## threo-3-Methylaspartic acid

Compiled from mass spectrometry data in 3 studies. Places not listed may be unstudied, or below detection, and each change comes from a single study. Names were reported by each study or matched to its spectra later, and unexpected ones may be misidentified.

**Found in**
* blood plasma (Homo sapiens): 1 study
* pupa (Megachile rotundata): 1 study
* cecum (Mus musculus with microbial community): 1 study